**Rattus norvegicus Abca3, Phospholipid-transporting ATPase ABCA3**

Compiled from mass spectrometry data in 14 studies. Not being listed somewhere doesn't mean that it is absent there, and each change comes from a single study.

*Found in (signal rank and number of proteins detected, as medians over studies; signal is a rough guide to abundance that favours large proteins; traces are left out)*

* lung | no. 2100 of 7600 (2 studies, 1900 to 2200)
* kidney | no. 2500 of 7600 (2 studies, 1700 to 3300)
* frontal cortex | no. 3300 of 6700 (1 study)
* NR8383 cells | no. 3200 of 6000 (1 study)
* testis | no. 3300 of 5600 (1 study)
* hippocampus | no. 3900 of 7300 (2 studies, 3600 to 4200)
* kidney tubules | no. 3500 of 5900 (1 study)
* cultured neuronal cells | no. 3700 of 6300 (1 study)
* INS-1 cells | no. 3300 of 5000 (1 study)
* neurointermediate lobe of pituitary | no. 5100 of 7800 (1 study)
* INS-1E cells | no. 6800 of 10000 (1 study)

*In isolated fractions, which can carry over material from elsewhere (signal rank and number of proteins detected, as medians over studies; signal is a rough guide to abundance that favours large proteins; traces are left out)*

* L6 myoblasts, membranes | no. 860 of 6200 (1 study)

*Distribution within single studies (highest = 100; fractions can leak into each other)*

* lung 100, testis 48, kidney 25

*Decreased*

* membrane-enriched fraction of rat L6 myoblast cell line differentiated into myotubes | 7-day myotubes vs undifferentiated myoblasts | 1.7x (n=3)

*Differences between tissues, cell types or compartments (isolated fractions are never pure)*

* Rattus norvegicus INS-1E cells | membrane fraction vs total lysate | 2.3x higher (n=3)
* Rattus norvegicus | lung vs kidney | 3.7x higher (n=4)